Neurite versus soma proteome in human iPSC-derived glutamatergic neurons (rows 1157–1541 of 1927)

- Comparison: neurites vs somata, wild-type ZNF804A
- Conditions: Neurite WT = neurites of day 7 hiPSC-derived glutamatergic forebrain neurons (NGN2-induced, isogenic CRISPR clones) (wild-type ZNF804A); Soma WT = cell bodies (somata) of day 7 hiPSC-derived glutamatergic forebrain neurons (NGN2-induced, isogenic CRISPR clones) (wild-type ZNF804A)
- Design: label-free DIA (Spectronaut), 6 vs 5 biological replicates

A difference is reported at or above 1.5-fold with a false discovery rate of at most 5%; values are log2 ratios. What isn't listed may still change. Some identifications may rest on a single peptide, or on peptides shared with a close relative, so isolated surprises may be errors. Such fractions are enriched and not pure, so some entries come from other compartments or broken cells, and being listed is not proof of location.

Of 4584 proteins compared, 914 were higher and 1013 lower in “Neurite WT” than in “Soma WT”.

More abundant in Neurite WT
DBN1 (Drebrin): +0.9; BLVRB (Flavin reductase (NADPH)): +0.9; VCPIP1 (Deubiquitinating protein VCPIP1): +0.9; GFPT1 (Glutamine--fructose-6-phosphate aminotransferase [isomerizing] 1): +0.9; NECTIN2 (Nectin-2): +0.9; NCK2 (Cytoplasmic protein NCK2): +0.8; TRIM2 (Tripartite motif-containing protein 2): +0.8; OXR1 (Oxidation resistance protein 1): +0.8.
BCAT1 (Branched-chain-amino-acid aminotransferase, cytosolic): +0.8; CSK (Tyrosine-protein kinase CSK): +0.8; AP2A2 (AP-2 complex subunit alpha-2): +0.8; LNPK (Endoplasmic reticulum junction formation protein lunapark): +0.8; G6PD (Glucose-6-phosphate 1-dehydrogenase): +0.8; AGRN (Agrin): +0.8; MARK2 (Serine/threonine-protein kinase MARK2): +0.8; NUBP1 (Cytosolic Fe-S cluster assembly factor NUBP1): +0.8.
PTPRF (Receptor-type tyrosine-protein phosphatase F): +0.8; PMVK (Phosphomevalonate kinase): +0.8; UNC13B (Protein unc-13 homolog B): +0.8; CBLB (E3 ubiquitin-protein ligase CBL-B): +0.8; ROCK1 (Rho-associated protein kinase 1): +0.8; DCX (Neuronal migration protein doublecortin): +0.8; GAP43 (Neuromodulin): +0.8; EXOC8 (Exocyst complex component 8): +0.8.
PGM3 (Phosphoacetylglucosamine mutase): +0.8; LYSMD1 (LysM and putative peptidoglycan-binding domain-containing protein 1): +0.8; PAFAH1B2 (Platelet-activating factor acetylhydrolase IB subunit alpha2): +0.8; UBE2L3 (Ubiquitin-conjugating enzyme E2 L3): +0.8; PPP2R5C (Serine/threonine-protein phosphatase 2A 56 kDa regulatory subunit gamma isoform): +0.8; CLTC (Clathrin heavy chain 1): +0.8; YWHAE (14-3-3 protein epsilon): +0.8; CBL (E3 ubiquitin-protein ligase CBL): +0.8.
VPS4A (Vacuolar protein sorting-associated protein 4A): +0.8; RAB3GAP2 (Rab3 GTPase-activating protein non-catalytic subunit): +0.8; GOT1 (Aspartate aminotransferase, cytoplasmic): +0.8; KLC4 (Kinesin light chain 4): +0.8; STK38 (Serine/threonine-protein kinase 38): +0.8; BRSK1 (Serine/threonine-protein kinase BRSK1): +0.8; IDI1 (Isopentenyl-diphosphate Delta-isomerase 1): +0.8; CACNA2D1 (Voltage-dependent calcium channel subunit alpha-2/delta-1): +0.8.
TUBA4B (Tubulin-like protein alpha-4B): +0.8; EXOC3 (Exocyst complex component 3): +0.8; SH3PXD2B (SH3 and PX domain-containing protein 2B): +0.8; MAP2K6 (Dual specificity mitogen-activated protein kinase kinase 6): +0.8; ATIC (Bifunctional purine biosynthesis protein ATIC): +0.8; MAP4K5 (Mitogen-activated protein kinase kinase kinase kinase 5): +0.8; PPP2R5E (Serine/threonine-protein phosphatase 2A 56 kDa regulatory subunit epsilon isoform): +0.8; MAPK8IP1 (C-Jun-amino-terminal kinase-interacting protein 1): +0.8.
NCS1 (Neuronal calcium sensor 1): +0.8; MTHFR (Methylenetetrahydrofolate reductase (NADPH)): +0.8; FAF1 (FAS-associated factor 1): +0.8; SNCG (Gamma-synuclein): +0.8; WASF1 (Actin-binding protein WASF1): +0.8; PSD3 (PH and SEC7 domain-containing protein 3): +0.8; GRIPAP1 (GRIP1-associated protein 1): +0.8; MSN (Moesin): +0.8.
FMNL2 (Formin-like protein 2): +0.8; DNAJA1 (DnaJ homolog subfamily A member 1): +0.8; PRDX6 (Peroxiredoxin-6): +0.8; AMPH (Amphiphysin): +0.8; PSMB4 (Proteasome subunit beta type-4): +0.8; WIPF2 (WAS/WASL-interacting protein family member 2): +0.8; DBNL (Drebrin-like protein): +0.8; RAP1GDS1 (Rap1 GTPase-GDP dissociation stimulator 1): +0.8.
PITHD1 (PITH domain-containing protein 1): +0.8; MAPRE3 (Microtubule-associated protein RP/EB family member 3): +0.8; SRC (Proto-oncogene tyrosine-protein kinase Src): +0.8; TPP2 (Tripeptidyl-peptidase 2): +0.8; NRDC (Nardilysin): +0.8; RIPOR1 (Rho family-interacting cell polarization regulator 1): +0.8; MTCL3 (Microtubule cross-linking factor 3): +0.8; PLXNB2 (Plexin-B2): +0.8.
CORO1B (Coronin-1B): +0.8; UBQLN1 (Ubiquilin-1): +0.8; DCTN2 (Dynactin subunit 2): +0.8; AP3B2 (AP-3 complex subunit beta-2): +0.8; ALDOC (Fructose-bisphosphate aldolase C): +0.8; ABR (Active breakpoint cluster region-related protein): +0.8; SIPA1L3 (Signal-induced proliferation-associated 1-like protein 3): +0.8; GRIP1 (Glutamate receptor-interacting protein 1): +0.8.
WASL (Actin nucleation-promoting factor WASL): +0.8; PAK1 (Serine/threonine-protein kinase PAK 1): +0.8; MYH9 (Myosin-9): +0.8; ARL2 (ADP-ribosylation factor-like protein 2): +0.8; TUBA1A (Tubulin alpha-1A chain): +0.8; BASP1 (Brain acid soluble protein 1): +0.8; PPP6C (Serine/threonine-protein phosphatase 6 catalytic subunit): +0.8; SH3BGRL (Adapter SH3BGRL): +0.8.
SEC23B (Protein transport protein Sec23B): +0.8; BIN1 (Myc box-dependent-interacting protein 1): +0.8; MAPRE2 (Microtubule-associated protein RP/EB family member 2): +0.8; TKFC (Triokinase/FMN cyclase): +0.8; REPS1 (RalBP1-associated Eps domain-containing protein 1): +0.8; CRMP1 (Dihydropyrimidinase-related protein 1): +0.8; PICALM (Phosphatidylinositol-binding clathrin assembly protein): +0.8; PPME1 (Protein phosphatase methylesterase 1): +0.8.
DAB2IP (Disabled homolog 2-interacting protein): +0.8; PDCD6IP (Programmed cell death 6-interacting protein): +0.8; SPECC1L (Cytospin-A): +0.8; RABGAP1L (Rab GTPase-activating protein 1-like): +0.8; SNX15 (Sorting nexin-15): +0.8; FLNA (Filamin-A): +0.8; ATG2B (Autophagy-related protein 2 homolog B): +0.8; ARHGEF7 (Rho guanine nucleotide exchange factor 7): +0.8.
PAFAH1B1 (Platelet-activating factor acetylhydrolase IB subunit beta): +0.8; KIRREL2 (Kin of IRRE-like protein 2): +0.8; FASN (Fatty acid synthase): +0.8; PLCD1 (1-phosphatidylinositol 4,5-bisphosphate phosphodiesterase delta-1): +0.8; VGF (Neurosecretory protein VGF): +0.8; PPP3CB (Serine/threonine-protein phosphatase 2B catalytic subunit beta isoform): +0.8; VANGL2 (Vang-like protein 2): +0.8; MTMR7 (Phosphatidylinositol-3-phosphate phosphatase MTMR7): +0.8.
STRN (Striatin): +0.8; TSG101 (Tumor susceptibility gene 101 protein): +0.8; AGL (Glycogen debranching enzyme): +0.8; SNF8 (Vacuolar-sorting protein SNF8): +0.8; CNDP2 (Cytosolic non-specific dipeptidase): +0.8; DNAJB1 (DnaJ homolog subfamily B member 1): +0.8; CCDC88C (Protein Daple): +0.8; ACTR1A (Alpha-centractin): +0.8.
LRRC57 (Leucine-rich repeat-containing protein 57): +0.8; NIF3L1 (NIF3-like protein 1): +0.8; GAK (Cyclin-G-associated kinase): +0.8; NFASC (Neurofascin): +0.8; SRGAP3 (SLIT-ROBO Rho GTPase-activating protein 3): +0.8; PLEC (Plectin): +0.8; CAD (Multifunctional protein CAD): +0.8; PPM1F (Protein phosphatase 1F): +0.8.
WDR47 (WD repeat-containing protein 47): +0.8; C2CD5 (C2 domain-containing protein 5): +0.8; GNAO1 (Guanine nucleotide-binding protein G(o) subunit alpha): +0.7; ARPC5L (Actin-related protein 2/3 complex subunit 5-like protein): +0.7; RASA1 (Ras GTPase-activating protein 1): +0.7; MAP2K1 (Dual specificity mitogen-activated protein kinase kinase 1): +0.7; TAGLN3 (Transgelin-3): +0.7; ARL3 (ADP-ribosylation factor-like protein 3): +0.7.
ARHGDIA (Rho GDP-dissociation inhibitor 1): +0.7; TBC1D15 (TBC1 domain family member 15): +0.7; PLXNA1 (Plexin-A1): +0.7; NDRG3 (Protein NDRG3): +0.7; SEC24A (Protein transport protein Sec24A): +0.7; ATP6V1E1 (V-type proton ATPase subunit E 1): +0.7; BRAF (Serine/threonine-protein kinase B-raf): +0.7; CTTN (Src substrate cortactin): +0.7.
NRAS (GTPase NRas): +0.7; GSPT1 (Eukaryotic peptide chain release factor GTP-binding subunit ERF3A): +0.7; TBCD (Tubulin-specific chaperone D): +0.7; VAT1L (Synaptic vesicle membrane protein VAT-1 homolog-like): +0.7; DCHS1 (Protocadherin-16): +0.7; EPB41L1 (Band 4.1-like protein 1): +0.7; MAP1A (Microtubule-associated protein 1A): +0.7; BPNT1 (3'(2'),5'-bisphosphate nucleotidase 1): +0.7.
SLC16A1 (Monocarboxylate transporter 1): +0.7; GPC1 (Glypican-1): +0.7; SEPTIN11 (Septin-11): +0.7; ELP1 (Elongator complex protein 1): +0.7; EIF5 (Eukaryotic translation initiation factor 5): +0.7; CORO1C (Coronin-1C): +0.7; UBR4 (E3 ubiquitin-protein ligase UBR4): +0.7; EPS15L1 (Epidermal growth factor receptor substrate 15-like 1): +0.7.
KATNB1 (Katanin p80 WD40 repeat-containing subunit B1): +0.7; CCT2 (T-complex protein 1 subunit beta): +0.7; PRDX2 (Peroxiredoxin-2): +0.7; NRBP2 (Nuclear receptor-binding protein 2): +0.7; MYO1B (Unconventional myosin-Ib): +0.7; NAGK (N-acetyl-D-glucosamine kinase): +0.7; RAB6B (Ras-related protein Rab-6B): +0.7; APPL1 (DCC-interacting protein 13-alpha): +0.7.
TFG (Protein TFG): +0.7; GPHN (Gephyrin): +0.7; QPRT (Nicotinate-nucleotide pyrophosphorylase [carboxylating]): +0.7; NDRG4 (Protein NDRG4): +0.7; PCMT1 (Protein-L-isoaspartate(D-aspartate) O-methyltransferase): +0.7; DYRK1A (Dual specificity tyrosine-phosphorylation-regulated kinase 1A): +0.7; ACTA2 (Actin, aortic smooth muscle): +0.7; AGAP3 (Arf-GAP with GTPase, ANK repeat and PH domain-containing protein 3): +0.7.
OCRL (Inositol polyphosphate 5-phosphatase OCRL): +0.7; PDE2A (cGMP-dependent 3',5'-cyclic phosphodiesterase): +0.7; RPAP3 (RNA polymerase II-associated protein 3): +0.7; GNAI2 (Guanine nucleotide-binding protein G(i) subunit alpha-2): +0.7; ROR2 (Tyrosine-protein kinase transmembrane receptor ROR2): +0.7; GDI1 (Rab GDP dissociation inhibitor alpha): +0.7; GMPPB (Mannose-1-phosphate guanylyltransferase catalytic subunit beta): +0.7; HSPA12A (Heat shock 70 kDa protein 12A): +0.7.
ADD2 (Beta-adducin): +0.7; LCLAT1 (Lysocardiolipin acyltransferase 1): +0.7; CHORDC1 (Cysteine and histidine-rich domain-containing protein 1): +0.7; CTNNA2 (Catenin alpha-2): +0.7; GSPT2 (Eukaryotic peptide chain release factor GTP-binding subunit ERF3B): +0.7; HSPA4 (Heat shock 70 kDa protein 4): +0.7; MMS19 (MMS19 nucleotide excision repair protein homolog): +0.7; DCTN4 (Dynactin subunit 4): +0.7.

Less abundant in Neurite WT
SRSF10 (Serine/arginine-rich splicing factor 10): -1.1; OS9 (Protein OS-9): -1.1; RECQL (ATP-dependent DNA helicase Q1): -1.1; FYTTD1 (UAP56-interacting factor): -1.1; SMARCD1 (SWI/SNF-related matrix-associated actin-dependent regulator of chromatin subfamily D member 1): -1.1; GBA1 (Lysosomal acid glucosylceramidase): -1.1; KHSRP (Far upstream element-binding protein 2): -1.1; CTSB (Cathepsin B): -1.1; PFKFB3 (6-phosphofructo-2-kinase/fructose-2,6-bisphosphatase 3): -1.1; CSTF1 (Cleavage stimulation factor subunit 1): -1.1; CHD4 (Chromodomain-helicase-DNA-binding protein 4): -1.1; HDGFL3 (Hepatoma-derived growth factor-related protein 3): -1.1; PPIG (Peptidyl-prolyl cis-trans isomerase G): -1.1; TMED5 (Transmembrane emp24 domain-containing protein 5): -1.1; MTA1 (Metastasis-associated protein MTA1): -1.1; MAPK4 (Mitogen-activated protein kinase 4): -1.1; SNRNP200 (U5 small nuclear ribonucleoprotein 200 kDa helicase): -1.1; EXOSC9 (Exosome complex component RRP45): -1.1; FAM8A1 (Protein FAM8A1): -1.1; RPA1 (Replication protein A 70 kDa DNA-binding subunit): -1.1; PRP4K (Serine/threonine-protein kinase PRP4 homolog): -1.1; POLR2D (DNA-directed RNA polymerase II subunit RPB4): -1.1; NSMCE4A (Non-structural maintenance of chromosomes element 4 homolog A): -1.0; CTSD (Cathepsin D): -1.0; LUC7L2 (Putative RNA-binding protein Luc7-like 2): -1.0; CSTF2T (Cleavage stimulation factor subunit 2 tau variant): -1.0; RCOR2 (REST corepressor 2): -1.0; PUF60 (Poly(U)-binding-splicing factor PUF60): -1.0; MANBA (Beta-mannosidase): -1.0.
BUB3 (Mitotic checkpoint protein BUB3): -1.0; AKAP8L (A-kinase anchor protein 8-like): -1.0; ORC2 (Origin recognition complex subunit 2): -1.0; GNS (N-acetylglucosamine-6-sulfatase): -1.0; HRC (Sarcoplasmic reticulum histidine-rich calcium-binding protein): -1.0; FBL (rRNA 2'-O-methyltransferase fibrillarin): -1.0; VRK1 (Serine/threonine-protein kinase VRK1): -1.0; MSH6 (DNA mismatch repair protein Msh6): -1.0; SNRPD2 (Small nuclear ribonucleoprotein Sm D2): -1.0; SF3B2 (Splicing factor 3B subunit 2): -1.0; POLDIP3 (Polymerase delta-interacting protein 3): -1.0; CELF3 (CUGBP Elav-like family member 3): -1.0; COX4I1 (Cytochrome c oxidase subunit 4 isoform 1, mitochondrial): -1.0; LAMA2 (Laminin subunit alpha-2): -1.0; RPRD1A (Regulation of nuclear pre-mRNA domain-containing protein 1A): -1.0; POLR2G (DNA-directed RNA polymerase II subunit RPB7): -1.0; CTBP1 (C-terminal-binding protein 1): -1.0; NUP155 (Nuclear pore complex protein Nup155): -1.0; MAB21L1 (Putative nucleotidyltransferase MAB21L1): -1.0; CELF1 (CUGBP Elav-like family member 1): -1.0; FASTKD2 (FAST kinase domain-containing protein 2, mitochondrial): -1.0; CD2BP2 (CD2 antigen cytoplasmic tail-binding protein 2): -1.0; MOGS (Mannosyl-oligosaccharide glucosidase): -1.0; SMCHD1 (Structural maintenance of chromosomes flexible hinge domain-containing protein 1): -1.0; U2AF2 (Splicing factor U2AF 65 kDa subunit): -1.0; BACC1 (BPTF-associated chromatin complex component 1): -1.0; SPNS1 (Protein spinster homolog 1): -1.0; POLR2A (DNA-directed RNA polymerase II subunit RPB1): -1.0; LIN28B (Protein lin-28 homolog B): -1.0.
POU3F2 (POU domain, class 3, transcription factor 2): -1.0; RACK1 (Small ribosomal subunit protein RACK1): -1.0; TARDBP (TAR DNA-binding protein 43): -1.0; NUCB1 (Nucleobindin-1): -1.0; LAMTOR3 (Ragulator complex protein LAMTOR3): -1.0; FIGNL2 (Fidgetin-like protein 2): -1.0; NPC1 (NPC intracellular cholesterol transporter 1): -1.0; RPL12 (Large ribosomal subunit protein uL11): -1.0; ACTL6A (Actin-like protein 6A): -1.0; TMEM106B (Transmembrane protein 106B): -1.0; ACP2 (Lysosomal acid phosphatase): -1.0; NCLN (BOS complex subunit NCLN): -1.0; NUP54 (Nucleoporin p54): -1.0; PRPF31 (U4/U6 small nuclear ribonucleoprotein Prp31): -1.0; CHLSN (Protein cholesin): -1.0; TP53BP1 (TP53-binding protein 1): -1.0; HDGFL2 (Hepatoma-derived growth factor-related protein 2): -1.0; RNF40 (E3 ubiquitin-protein ligase BRE1B): -1.0; LSM3 (U6 snRNA-associated Sm-like protein LSm3): -1.0; RBM8A (RNA-binding protein 8A): -1.0; NDUFB11 (NADH dehydrogenase [ubiquinone] 1 beta subcomplex subunit 11, mitochondrial): -1.0; SAP30BP (SAP30-binding protein): -1.0; CECR2 (Chromatin remodeling regulator CECR2): -1.0; SMNDC1 (Survival of motor neuron-related-splicing factor 30): -1.0; CNOT9 (CCR4-NOT transcription complex subunit 9): -1.0; GALNT2 (Polypeptide N-acetylgalactosaminyltransferase 2): -1.0; SART3 (Spliceosome associated factor 3, U4/U6 recycling protein): -1.0; HNRNPM (Heterogeneous nuclear ribonucleoprotein M): -1.0; SF3A1 (Splicing factor 3A subunit 1): -1.0.
SF3B6 (Splicing factor 3B subunit 6): -1.0; LIG3 (DNA ligase 3): -1.0; UBA2 (SUMO-activating enzyme subunit 2): -1.0; NCBP3 (Nuclear cap-binding protein subunit 3): -1.0; GLB1 (Beta-galactosidase): -1.0; NPTX2 (Neuronal pentraxin-2): -1.0; ARID1B (AT-rich interactive domain-containing protein 1B): -1.0; CTNNBL1 (Beta-catenin-like protein 1): -1.0; THYN1 (Thymocyte nuclear protein 1): -1.0; NFYB (Nuclear transcription factor Y subunit beta): -1.0; SCPEP1 (Retinoid-inducible serine carboxypeptidase): -1.0; TOE1 (Target of EGR1 protein 1): -1.0; CTSA (Lysosomal protective protein): -1.0; ATF7IP (Activating transcription factor 7-interacting protein 1): -1.0; YLPM1 (YLP motif-containing protein 1): -1.0; RPS3 (Small ribosomal subunit protein uS3): -1.0; MRPS2 (Small ribosomal subunit protein uS2m): -1.0; MBD3 (Methyl-CpG-binding domain protein 3): -1.0; RBFOX2 (RNA binding protein fox-1 homolog 2): -1.0; MEX3A (RNA-binding protein MEX3A): -0.9; PSME3IP1 (PSME3-interacting protein): -0.9; RPS19 (Small ribosomal subunit protein eS19): -0.9; NUDT16L1 (Tudor-interacting repair regulator protein): -0.9; MRPL17 (Large ribosomal subunit protein bL17m): -0.9; NOMO3/NOMO2 (BOS complex subunit NOMO3): -0.9; SUPT6H (Transcription elongation factor SPT6): -0.9; TM9SF4 (Transmembrane 9 superfamily member 4): -0.9; NPM1 (Nucleophosmin): -0.9; PDHA1 (Pyruvate dehydrogenase E1 component subunit alpha, somatic form, mitochondrial): -0.9.
SSBP1 (Single-stranded DNA-binding protein, mitochondrial): -0.9; POLR2B (DNA-directed RNA polymerase II subunit RPB2): -0.9; HDAC2 (Histone deacetylase 2): -0.9; STARD3NL (STARD3 N-terminal-like protein): -0.9; CCAR2 (Cell cycle and apoptosis regulator protein 2): -0.9; LCOR (Ligand-dependent corepressor): -0.9; TMEM192 (Transmembrane protein 192): -0.9; FUBP1 (Far upstream element-binding protein 1): -0.9; XRCC6 (X-ray repair cross-complementing protein 6): -0.9; USP48 (Ubiquitin carboxyl-terminal hydrolase 48): -0.9; SDF4 (45 kDa calcium-binding protein): -0.9; PTBP2 (Polypyrimidine tract-binding protein 2): -0.9; NUP88 (Nuclear pore complex protein Nup88): -0.9; MORF4L2 (Mortality factor 4-like protein 2): -0.9; GPATCH8 (G patch domain-containing protein 8): -0.9; TMEM160 (Transmembrane protein 160): -0.9; ELAVL2 (ELAV-like protein 2): -0.9; NOVA2 (RNA-binding protein Nova-2): -0.9; NDUFA5 (NADH dehydrogenase [ubiquinone] 1 alpha subcomplex subunit 5): -0.9; LARP4 (La-related protein 4): -0.9; NPTX1 (Neuronal pentraxin-1): -0.9; NUP214 (Nuclear pore complex protein Nup214): -0.9; GPR107 (Protein GPR107): -0.9; UBTF (Nucleolar transcription factor 1): -0.9; NUDT21 (Cleavage and polyadenylation specificity factor subunit 5): -0.9; SMARCA1 (SWI/SNF-related matrix-associated actin-dependent regulator of chromatin subfamily A member 1): -0.9; TMEM70 (Transmembrane protein 70, mitochondrial): -0.9; RPSA (Small ribosomal subunit protein uS2): -0.9; RPS12 (Small ribosomal subunit protein eS12): -0.9.
NSUN2 (RNA cytosine C(5)-methyltransferase NSUN2): -0.9; TAF10 (Transcription initiation factor TFIID subunit 10): -0.9; LARP7 (La-related protein 7): -0.9; MTREX (Exosome RNA helicase MTR4): -0.9; EXOSC6 (Exosome complex component MTR3): -0.9; BCAS2 (Pre-mRNA-splicing factor SPF27): -0.9; FAM169A (Soluble lamin-associated protein of 75 kDa): -0.9; DDX39A (ATP-dependent RNA helicase DDX39A): -0.9; FAM120B (Constitutive coactivator of peroxisome proliferator-activated receptor gamma): -0.9; EMC7 (Endoplasmic reticulum membrane protein complex subunit 7): -0.9; OAT (Ornithine aminotransferase, mitochondrial): -0.9; SSR4 (Translocon-associated protein subunit delta): -0.9; HDGF (Hepatoma-derived growth factor): -0.9; EXOSC3 (Exosome complex component RRP40): -0.9; GOLGB1 (Golgin subfamily B member 1): -0.9; CPD (Carboxypeptidase D): -0.9; ARID3A (AT-rich interactive domain-containing protein 3A): -0.9; MDN1 (Midasin): -0.9; MRPL41 (Large ribosomal subunit protein mL41): -0.9; PPP1R8 (Nuclear inhibitor of protein phosphatase 1): -0.9; LIN28A (Protein lin-28 homolog A): -0.9; MTHFD1L (Monofunctional C1-tetrahydrofolate synthase, mitochondrial): -0.9; GAA (Lysosomal alpha-glucosidase): -0.9; PLD3 (5'-3' exonuclease PLD3): -0.9; SCML2 (Sex comb on midleg-like protein 2): -0.9; WRNIP1 (ATPase WRNIP1): -0.9; HEATR3 (HEAT repeat-containing protein 3): -0.9; GOLM1 (Golgi membrane protein 1): -0.9; SMC3 (Structural maintenance of chromosomes protein 3): -0.9.
KTN1 (Kinectin): -0.9; RTF1 (RNA polymerase-associated protein RTF1 homolog): -0.9; SCD (Stearoyl-CoA desaturase): -0.9; SEH1L (Nucleoporin SEH1): -0.9; PAPSS1 (Bifunctional 3'-phosphoadenosine 5'-phosphosulfate synthase 1): -0.9; FOXK2 (Forkhead box protein K2): -0.9; RPL10A (Large ribosomal subunit protein uL1): -0.9; PGAM5 (Serine/threonine-protein phosphatase PGAM5, mitochondrial): -0.9; MAN2B1 (Lysosomal alpha-mannosidase): -0.9; PRDX3 (Thioredoxin-dependent peroxide reductase, mitochondrial): -0.9; RPRD1B (Regulation of nuclear pre-mRNA domain-containing protein 1B): -0.9; COX5A (Cytochrome c oxidase subunit 5A, mitochondrial): -0.9; ERP44 (Endoplasmic reticulum resident protein 44): -0.9; CNOT2 (CCR4-NOT transcription complex subunit 2): -0.9; SCP2 (Sterol carrier protein 2): -0.9; HNRNPLL (Heterogeneous nuclear ribonucleoprotein L-like): -0.9; COLGALT1 (Procollagen galactosyltransferase 1): -0.9; MSH2 (DNA mismatch repair protein Msh2): -0.9; ARL5B/ARL5A (ADP-ribosylation factor-like protein 5B): -0.9.